## Sus scrofa Tubulin-specific chaperone C (TBCC)

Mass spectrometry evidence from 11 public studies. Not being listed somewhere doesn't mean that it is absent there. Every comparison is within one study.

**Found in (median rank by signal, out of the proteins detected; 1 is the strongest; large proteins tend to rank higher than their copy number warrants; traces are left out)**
  fermented sausage (Sus scrofa with Lactococcus lactis) — #640 of 1900 (1 study)
  pancreas — #2000 of 6500 (2 studies, 2000 to 2100)
  pituitary gland — #2200 of 6400 (1 study)
  cerebral cortex — #1900 of 4600 (1 study)
  skeletal muscle — #1800 of 3000 (1 study)
  peripheral blood mononuclear cells — #1700 of 2800 (1 study)
  pancreatic ductal organoids — #3100 of 8300 (1 study)
  lung — #2700 of 6100 (1 study)
  longissimus dorsi muscle — #2500 of 5100 (1 study)
  left ventricle — #2400 of 5000 (1 study)
  right ventricle — #2500 of 5000 (1 study)
  left atrium — #2600 of 5200 (1 study)
  right atrium — #2700 of 5200 (1 study)
  caudate nucleus — #2700 of 5100 (1 study)

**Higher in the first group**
  6 months vs 0 months old, large-body Lijiang pigs, in longissimus dorsi muscle of large-body Lijiang pigs: 1.9x (n=3)
  6 months vs 0 months old, small-body Lijiang pigs, in longissimus dorsi muscle of small-body Lijiang pigs: 1.7x (n=3)

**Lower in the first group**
  Duchenne muscular dystrophy model (DMD exon 52 deletion) vs wild type, in skeletal muscle (tibialis cranialis) of 3.5-month-old pigs: 1.5x (n=3)